## LPE 22:0

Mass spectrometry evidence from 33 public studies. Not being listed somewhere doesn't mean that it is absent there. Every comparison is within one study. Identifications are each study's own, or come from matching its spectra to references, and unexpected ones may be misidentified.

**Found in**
• blood plasma (Homo sapiens)  4 studies
• feces (Homo sapiens)  3 studies
• sciatic nerve (Mus musculus)  3 studies
• blood plasma (Mus musculus)  3 studies
• blood serum (Mus musculus)  2 studies
• whole body (Haemonchus contortus)  1 study
• esophagus (Homo sapiens)  1 study
• 22Rv1 cells (Homo sapiens)  1 study
• brain organoids (Homo sapiens)  1 study
• thyroid (Homo sapiens)  1 study
• A549 cells (Homo sapiens)  1 study
• A549 cells (Homo sapiens with Rickettsia parkeri)  1 study
• MCF-7 cells (Homo sapiens)  1 study
• MIA PaCa-2 cells (Homo sapiens)  1 study
• RCC4 cells (Homo sapiens)  1 study
• leaf (Lactuca sativa)  1 study
• gastric antrum (Mus musculus)  1 study
• gastric corpus (Mus musculus)  1 study
• retina (Mus musculus)  1 study
• kidney (Mus musculus)  1 study
• dorsal root ganglion (Mus musculus)  1 study
• ear skin (Mus musculus)  1 study
• lung (Mus musculus)  1 study
• feces (Mus musculus)  1 study
• CD4+ T cells (Mus musculus)  1 study
• portal vein plasma (Mus musculus)  1 study
• cecal contents (Mus musculus)  1 study
• CD8+ T cells (Mus musculus)  1 study
• spleen (Myotis lucifugus)  1 study
• spleen (Myotis lucifugus with Pseudogymnoascus destructans)  1 study
• white adipose tissue (Myotis lucifugus)  1 study
• leaf (Ocimum basilicum)  1 study
• distal colon (Rattus norvegicus)  1 study
• colon (Rattus norvegicus)  1 study
• intestinal neoplasm (Rattus norvegicus)  1 study
• fruit (Solanum lycopersicum)  1 study
• cultured cells (Trypanosoma brucei brucei)  1 study

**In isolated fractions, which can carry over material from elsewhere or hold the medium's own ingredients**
• gastric corpus, isolated glands (Mus musculus)  1 study

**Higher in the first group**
• Pgd knockout vs Pgd flox/flox control, in activated splenic CD8+ T cells from mice, cultured 24 h with anti-CD3, anti-CD28 and IL-2: 1.8× (n=3)
• MMV689028 (0.5 µM, 5 h) vs DMSO, in cultured bloodstream-form Trypanosoma brucei brucei strain 427 cells: 2.9× (n=4)
• MMV689029 (0.5 µM, 5 h) vs DMSO, in cultured bloodstream-form Trypanosoma brucei brucei strain 427 cells: 2.6× (n=4)
• tumor vs no tumor, without fish oil, in distal colon of rats: 10× (n=3)
• high-fat diet vs control diet, at 24 weeks, in dorsal root ganglia of male C57BL/6 mice: 1.6× (n=10)
• Spade vs wild type at 8 weeks, in ear skin of mice at 8 weeks of age: 1.7× (n=4)
• Spade vs wild type at 10 weeks, in ear skin of mice at 10 weeks of age: 2.1× (n=3)

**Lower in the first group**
• db/db diabetic vs db/m control, in blood plasma of mice: 2.6× (n=5)
• septic shock with gram-negative bloodstream infection vs ICU controls, in blood plasma of adult intensive care unit patients: 5.2× (n=21)
• MMV688796 (0.5 µM, 5 h) vs DMSO, in cultured bloodstream-form Trypanosoma brucei brucei strain 427 cells: 1.6× (n=3)